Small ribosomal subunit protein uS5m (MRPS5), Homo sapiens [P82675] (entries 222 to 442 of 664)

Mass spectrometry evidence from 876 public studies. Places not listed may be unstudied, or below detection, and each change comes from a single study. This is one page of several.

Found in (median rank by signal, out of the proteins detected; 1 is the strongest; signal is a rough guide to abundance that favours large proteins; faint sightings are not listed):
occipital artery  rank 1700 of 4200 (1 study)
SET-2 cells  rank 2100 of 5900 (1 study)
Caco-2 cells (Homo sapiens with Severe acute respiratory syndrome coronavirus 2)  rank 1900 of 5100 (4 studies, 1500 to 2300)
embryonic stem cells  rank 2300 of 7100 (6 studies, 1800 to 2500)
U1 cells (Homo sapiens with Human immunodeficiency virus 1)  rank 2200 of 6400 (1 study)
SW1463 cells  rank 2500 of 8600 (1 study)
WaGa cells (Homo sapiens with Merkel cell polyomavirus)  rank 1700 of 4200 (1 study)
Hs 578T cells  rank 2000 of 5600 (2 studies, 1300 to 2800)
pelvis bone marrow  rank 2000 of 5500 (1 study)
urothelial cells  rank 2400 of 7500 (1 study)
HEK293T cells  rank 2100 of 5700 (34 studies, middle half 1500 to 2400)
leukemic stem/progenitor cells  rank 2400 of 7800 (1 study)
MNT-1 cells  rank 2100 of 5800 (2 studies, 2000 to 2100)
SH-SY5Y cells  rank 2400 of 7500 (13 studies, middle half 2300 to 2800)
SK-N-BE(2) cells  rank 2200 of 6600 (2 studies)
HFFF-TERT fibroblasts (Homo sapiens with human cytomegalovirus)  rank 2100 of 5800 (1 study)
iPSC-derived microglia  rank 2200 of 6700 (2 studies, 2000 to 2500)
DAOY cells  rank 2100 of 5900 (2 studies, 2000 to 2200)
bronchial epithelial cells  rank 1900 of 4600 (2 studies, 1400 to 2300)
iPSC-derived myoblasts  rank 2100 of 5700 (1 study)
RD cells (Homo sapiens with Enterovirus A71)  rank 1400 of 2600 (1 study)
trophectoderm-like cells  rank 2600 of 8600 (1 study)
MDA-MB-231 cells  rank 2100 of 5700 (21 studies, middle half 1300 to 2300)
intestinal organoid monolayers (Homo sapiens with microbial community)  rank 2200 of 6300 (1 study)
THP-1 cells (Homo sapiens with Semliki Forest virus)  rank 2000 of 4900 (1 study)
urothelial cells (Homo sapiens with BK polyomavirus)  rank 2400 of 7500 (1 study)
liver spheroids  rank 2200 of 5900 (1 study)
A2780 cells  rank 2400 of 7300 (3 studies, 2000 to 2900)
H9 embryonic stem cells  rank 1900 of 4600 (1 study)
keratinocytes  rank 1800 of 4200 (3 studies, 1700 to 2800)
metastatic pancreatic ductal adenocarcinoma tumor  rank 2400 of 7000 (1 study)
HEK293 Flp-In cells  rank 2600 of 8400 (1 study)
OVCAR-3 cells  rank 2600 of 8700 (2 studies, 1200 to 4100)
OCI-AML3 cells  rank 1900 of 4300 (3 studies, 1800 to 2800)
right atrial appendage  rank 1800 of 3900 (1 study)
differentiated neurons  rank 1600 of 3200 (1 study)
B cells  rank 2000 of 4900 (2 studies, 600 to 3300)
iPSC-derived neurons  rank 2300 of 6800 (6 studies, 1200 to 2800)
MEL202 R625G-DEG cells  rank 2500 of 7900 (1 study)
head and neck squamous cell carcinoma tumor  rank 2700 of 9200 (1 study)
UM-UC-3 cells  rank 2000 of 5200 (1 study)
CD4+ CAR-T cells  rank 2000 of 5100 (1 study)
BT12 cells  rank 1400 of 2400 (1 study)
iPSC-derived retinal pigment epithelium  rank 2500 of 7600 (1 study)
RPMI-8226 cells  rank 2300 of 6200 (2 studies, 1700 to 2800)
CHME3 cells  rank 1800 of 3800 (1 study)
SK-MEL-147 cells  rank 2600 of 8000 (1 study)
T47D cells  rank 2200 of 5600 (5 studies, 1400 to 3500)
DU145 cells  rank 2300 of 6200 (2 studies, 1500 to 3000)
PC-3 cells  rank 2300 of 6400 (9 studies, middle half 1900 to 2400)
A-498 cells  rank 2500 of 7400 (1 study)
tumor  rank 2300 of 6200 (1 study)
JSQ-3 cells  rank 1700 of 3300 (1 study)
blastocyst  rank 2200 of 5800 (1 study)
RD cells  rank 2600 of 7700 (2 studies, 1600 to 3500)
diffuse intrinsic pontine glioma cells  rank 1500 of 2600 (1 study)
SUM159PT cells  rank 2200 of 5600 (4 studies, 1700 to 2800)
BE(2)-C cells  rank 2200 of 5400 (2 studies, 2000 to 2300)
neural progenitor cells  rank 2500 of 7300 (3 studies, 2000 to 2800)
Capan-2 cells  rank 2100 of 4900 (1 study)
mammary xenograft tumor (Homo sapiens with Mus musculus)  rank 2700 of 8100 (1 study)
renal proximal tubular epithelial cells  rank 2600 of 7500 (1 study)
OE33 cells  rank 2000 of 4600 (2 studies, 1800 to 2200)
lung adenocarcinoma cells  rank 2500 of 7100 (2 studies, 1500 to 3500)
SCC61 cells  rank 1700 of 3300 (1 study)
451Lu cells  rank 1900 of 4000 (1 study)
MOLM-13 cells  rank 2600 of 7600 (2 studies, 1800 to 3400)
bone marrow mesenchymal stem cells  rank 2500 of 7100 (1 study)
hTERT RPE-1 cells  rank 2500 of 7100 (3 studies, 2300 to 4100)
dermal microvascular endothelial cells  rank 2500 of 6700 (2 studies, 2300 to 2600)
fibroblasts (Homo sapiens with human cytomegalovirus)  rank 2400 of 6600 (1 study)
HPNE cells  rank 2100 of 4900 (1 study)
HK-2 cells (Homo sapiens with Severe acute respiratory syndrome coronavirus 2)  rank 2000 of 4300 (1 study)
left ventricle  rank 2100 of 5000 (5 studies, 1000 to 2600)
MelJuSo cells  rank 2200 of 5000 (2 studies, 2100 to 2200)
enteroids  rank 2400 of 6300 (1 study)
CuFi-5 cells  rank 1800 of 3700 (1 study)
UT-7 cells  rank 2300 of 5900 (1 study)
NCI-H1568 cells  rank 2600 of 7200 (1 study)
HD-MB03 cells  rank 2000 of 4300 (2 studies)
Jurkat cells  rank 2500 of 6700 (12 studies, middle half 1800 to 2700)
D283 Med cells  rank 3000 of 9600 (1 study)
coronary artery smooth muscle cells  rank 1900 of 4000 (1 study)
Panc 10.05 cells  rank 2300 of 5500 (1 study)
gingival fibroblasts (Homo sapiens with Human alphaherpesvirus 1)  rank 2200 of 5200 (1 study)
soleus muscle  rank 1800 of 3600 (1 study)
CD4+ T cells  rank 2700 of 7700 (2 studies, 2100 to 3300)
renal proximal tubular epithelial cells (Homo sapiens with BK polyomavirus)  rank 2700 of 7500 (1 study)
THP-1 cells  rank 2400 of 5900 (12 studies, middle half 2100 to 2600)
HPAF-II cells  rank 2200 of 4900 (1 study)
H4 cells  rank 2200 of 5100 (1 study)
astrocytes  rank 2200 of 4800 (2 studies, 1800 to 2500)
ARPE-19 cells  rank 2500 of 6600 (2 studies, 1800 to 3200)
AMO-1 cells  rank 2000 of 3900 (2 studies, 1100 to 2800)
NB1 cells  rank 2900 of 8300 (2 studies, 2000 to 3700)
iPSC-derived macrophages  rank 2300 of 5300 (3 studies, 2200 to 2900)
1BR3-hTERT cells  rank 2700 of 7400 (1 study)
endothelial colony forming cells  rank 2900 of 8300 (1 study)
SQ20B cells  rank 1800 of 3200 (1 study)
KCNR cells  rank 2900 of 8700 (1 study)
K029A cells  rank 2600 of 6600 (1 study)
ovarian carcinoma  rank 2100 of 4400 (1 study)
OE19 cells  rank 1800 of 3200 (1 study)
vertebra bone marrow  rank 2300 of 5400 (1 study)
A375R cells  rank 2400 of 5600 (1 study)
A375 cells  rank 2500 of 6000 (12 studies, middle half 2000 to 3300)
neurons  rank 2400 of 5800 (1 study)
A431/CCKBR cells  rank 1900 of 3500 (1 study)
lung  rank 3000 of 8800 (3 studies, 2200 to 5000)
1321N1 cells  rank 3300 of 11000 (1 study)
cervical squamous cell carcinoma cells  rank 2500 of 6300 (1 study)
trophoblast stem cells  rank 2300 of 5200 (2 studies, 1900 to 2700)
EBC-1 cells  rank 2700 of 7100 (1 study)
bronchial epithelial cells (Homo sapiens with Severe acute respiratory syndrome coronavirus 2)  rank 2300 of 5400 (1 study)
microglia  rank 2700 of 7200 (1 study)
patient-derived tumoroids  rank 2600 of 6600 (1 study)
SGBS preadipocytes  rank 1600 of 2600 (1 study)
MOLT-4 cells  rank 2400 of 5600 (2 studies, 2100 to 2700)
HepaRG cells  rank 1500 of 2200 (2 studies, 1400 to 1700)
MEG-01 cells  rank 2800 of 7300 (2 studies, 2500 to 3000)
AsPC-1 cells  rank 2400 of 5300 (2 studies, 2300 to 2500)
A549-ACE2 cells  rank 2400 of 5700 (3 studies, 1000 to 2900)
PNT1A cells  rank 2400 of 5300 (1 study)
colon  rank 2100 of 4400 (5 studies, 810 to 3000)
adipocytes  rank 1800 of 3000 (1 study)
jejunal enteroids  rank 2700 of 6700 (1 study)
cholangiocytes  rank 2800 of 7500 (1 study)
HCCLM3 cells  rank 2500 of 5800 (1 study)
EA.hy926 cells  rank 2900 of 7900 (2 studies, 1900 to 3900)
HepAD38 cells  rank 2200 of 4400 (1 study)
HUVEC  rank 2600 of 6500 (5 studies, 1300 to 4500)
osteosarcoma cells  rank 2800 of 7100 (1 study)
skeletal muscle  rank 2200 of 4700 (3 studies, 1200 to 2300)
SEM cells  rank 3000 of 8100 (1 study)
aortic endothelial cells  rank 2600 of 6100 (2 studies, 1800 to 3400)
bronchial epithelial cells (Homo sapiens with Severe acute respiratory syndrome-related coronavirus)  rank 2400 of 5400 (1 study)
skull bone marrow  rank 2200 of 4300 (1 study)
skin tumor  rank 2700 of 6500 (1 study)
HFFF-TERT fibroblasts (Homo sapiens with Vaccinia virus)  rank 2800 of 6900 (2 studies, 2500 to 3000)
pelvis  rank 2400 of 5400 (1 study)
temporal artery  rank 2200 of 4200 (1 study)
SW480 and SW620 cells  rank 2000 of 3700 (1 study)
synovial membrane  rank 2800 of 7000 (1 study)
bile duct  rank 2300 of 4600 (1 study)
A549-ACE2 cells (Homo sapiens with Severe acute respiratory syndrome coronavirus 2)  rank 2500 of 5700 (3 studies, 1100 to 2900)
N/TERT keratinocytes  rank 2300 of 4700 (1 study)
HFFF2 cells (Homo sapiens with Human betaherpesvirus 5)  rank 2800 of 6800 (1 study)
RCC4 cells  rank 2700 of 6300 (1 study)
podocytes  rank 1800 of 2900 (1 study)
CD34+ hematopoietic stem/progenitor cells  rank 2800 of 7000 (1 study)
pancreatic islets  rank 2600 of 5800 (2 studies, 1700 to 3400)
BT-474 cells  rank 2600 of 6100 (3 studies, 1600 to 3600)
cortical organoids  rank 2600 of 6100 (1 study)
A549 cells (Homo sapiens with Influenza B virus)  rank 2500 of 5300 (1 study)
giant cell tumor of bone cells  rank 2800 of 7000 (1 study)
intestine  rank 1700 of 2600 (1 study)
double-positive cells  rank 2600 of 5800 (1 study)
hepatic stellate cells  rank 2700 of 6400 (1 study)
JeKo-1 cells  rank 2500 of 5500 (1 study)
SK-N-SH cells  rank 2000 of 3300 (1 study)
jejunal enterocytes  rank 2700 of 6200 (1 study)
iPSC-derived cortical neurons  rank 2500 of 5500 (2 studies)
THP-1 macrophages (Homo sapiens with Vaccinia virus)  rank 2900 of 7200 (1 study)
HFFF-TERT fibroblasts  rank 2800 of 6900 (2 studies, 2700 to 2900)
HL-60 cells  rank 2500 of 5500 (4 studies, 870 to 2800)
HMy2.C1R cells  rank 3000 of 7700 (1 study)
kidney tubules  rank 2400 of 5000 (1 study)
HK-2 cells  rank 2300 of 4600 (2 studies, 2300 to 2400)
AGS cells  rank 2500 of 5300 (3 studies, 2300 to 2700)
HT-1080 cells  rank 2400 of 5000 (5 studies, 1300 to 2800)
SK-N-SH cells (Homo sapiens with West Nile virus)  rank 1900 of 3200 (1 study)
SK-N-SH cells (Homo sapiens with Japanese encephalitis virus)  rank 1900 of 3200 (1 study)
SK-N-BE(2) cells (Homo sapiens with Human alphaherpesvirus 3)  rank 2600 of 5600 (1 study)
T-REx-293 cells  rank 3200 of 8900 (1 study)
MDA-MB-231-LM2 cells  rank 2600 of 5600 (1 study)
pleura  rank 2600 of 5500 (1 study)
kidney  rank 2300 of 4500 (3 studies, 1800 to 2400)
lung tumor  rank 2800 of 6600 (3 studies, 2300 to 3500)
esophagus  rank 2700 of 5900 (2 studies, 2600 to 2700)
NBL-S cells  rank 2200 of 3900 (1 study)
Burkitt lymphoma tumor  rank 2400 of 4900 (1 study)
Expi293F cells  rank 2000 of 3400 (1 study)
H4 neuroglioma cells  rank 2100 of 3500 (1 study)
QH cells  rank 2100 of 3500 (1 study)
bone marrow mesenchymal stromal cells  rank 2700 of 5800 (1 study)
anterior lens capsule  rank 2600 of 5500 (1 study)
JHOC-5 cells  rank 2900 of 6900 (2 studies, 2600 to 3200)
left ventricle myocardium  rank 1800 of 2700 (1 study)
U251 cells  rank 2600 of 5400 (3 studies, 2500 to 3000)
HFF-1 cells (Homo sapiens with Human betaherpesvirus 5)  rank 2500 of 5100 (1 study)
colon cancer cells  rank 2800 of 6100 (1 study)
peripheral blood AML blasts  rank 2700 of 5500 (1 study)
craniopharyngioma  rank 2100 of 3600 (1 study)
imBMEP-A cells  rank 2100 of 3500 (1 study)
PC-3 and PC-3M cells  rank 1800 of 2600 (1 study)
SUP-T1 cells  rank 2000 of 3100 (1 study)
skin fibroblasts  rank 2700 of 5700 (3 studies, 2400 to 4000)
cardiac organoids  rank 2600 of 5200 (2 studies, 1500 to 3800)
dermal lymphatic endothelial cells  rank 2500 of 4600 (1 study)
placenta barrier model  rank 3000 of 7000 (1 study)
mesenchymal stem cells  rank 2900 of 6300 (3 studies, 1900 to 3100)
skeletal muscle fibers  rank 2100 of 3200 (1 study)
TT cells  rank 3300 of 8100 (1 study)
liver metastasis  rank 3100 of 7000 (1 study)
UPMD2 cells  rank 2100 of 3200 (1 study)
HFFF2 cells  rank 3000 of 6700 (1 study)
kidney cortex  rank 2900 of 6200 (1 study)
nasal epithelium ALI culture  rank 2400 of 4300 (1 study)
ERα-CALUX cells  rank 2500 of 4700 (1 study)
nasal epithelium ALI culture (Homo sapiens with Severe acute respiratory syndrome coronavirus 2)  rank 2400 of 4300 (1 study)
SCC13 cells  rank 2400 of 4400 (1 study)
T cells  rank 2500 of 4400 (5 studies, 2300 to 2900)
neuroepithelial stem cells  rank 2100 of 3200 (1 study)
AML cells  rank 2900 of 5800 (4 studies, 1800 to 3700)
dermal fibroblasts  rank 2900 of 6200 (4 studies, 2300 to 4200)
lung endothelial cells  rank 3500 of 8500 (1 study)
retinal pigment epithelium  rank 3200 of 7100 (1 study)
liver sinusoidal endothelial cells  rank 3100 of 6800 (1 study)
osteoblasts  rank 3200 of 7100 (1 study)
brain endothelial cells  rank 3500 of 8500 (1 study)
LGG275 astrocytoma cells  rank 2700 of 5300 (1 study)